Mus musculus Crebrf – CREB3 regulatory factor [Q8CDG5]

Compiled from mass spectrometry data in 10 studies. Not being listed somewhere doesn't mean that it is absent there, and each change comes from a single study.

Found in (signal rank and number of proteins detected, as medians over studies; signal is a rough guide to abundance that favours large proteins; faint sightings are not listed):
* spleen B cells — #2000 of 5900 (2 studies, 1300 to 2600)
* splenic red pulp macrophages — #2300 of 6400 (1 study)
* marginal zone B cells — #2600 of 4900 (1 study)
* splenic marginal zone B cells — #2600 of 4900 (1 study)
* cultured microglia — #4100 of 7000 (1 study)
* kidney glomerulus — #5000 of 8800 (1 study)
* microglia — #4800 of 7000 (3 studies, 2500 to 6400)
* lung — #5900 of 9700 (1 study)

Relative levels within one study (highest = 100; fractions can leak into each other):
* fractions of 4T1 cells: motile vesicles 100, blebbisomes 31, 2800 g pellet 14, large extracellular vesicles 11, down to small extracellular vesicles 4

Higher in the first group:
* splenic follicular B cells from mice, sorted and activated in culture with anti-IgM and IL-4 for 24 h; Myc knockout vs control: 1.8× (n=3)
* primary B cells from mouse lymph nodes, activated in culture; LPS + IL-4 stimulation vs naive: 3.1× (n=3)
* primary B cells from mouse lymph nodes, activated in culture; rapamycin vs no rapamycin, both with anti-IgM + anti-CD40 + IL-4: 2.3× (n=3)

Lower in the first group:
* primary B cells from mouse lymph nodes; activated vs naive: quantified only in Naive (n=3)
* CD19+ B cells sorted from lymph nodes of adult C57BL/6 mice; LPS and IL-4 (24 h) vs naive: quantified only in naive (n=3)
* B cells purified from lymph nodes of adult C57BL/6 mice; anti-CD40 (40 h) vs naive: quantified only in naive (n=3)
* B cells purified from lymph nodes of adult C57BL/6 mice; anti-CD40 + IL-4 (40 h) vs naive: quantified only in naive (n=3)
* B cells purified from lymph nodes of adult C57BL/6 mice; anti-IgM (40 h) vs naive: quantified only in naive (n=3)
* B cells purified from lymph nodes of adult C57BL/6 mice; anti-IgM + anti-CD40 (40 h) vs naive: quantified only in naive (n=3); this study has 2 more such comparisons
* CD8+ T cells from wild-type mice; CD3/CD28 stimulation for 48 h vs not stimulated, Foxk1 knockout: quantified only in KO unstimulated (n=4)

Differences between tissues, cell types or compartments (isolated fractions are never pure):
* extracellular vesicles from mouse 4T1 breast cancer cells; MoVes vs small EVs: 29× higher (n=3)
* extracellular vesicles from mouse 4T1 breast cancer cells; MoVes vs large EVs: 7.2× higher (n=3)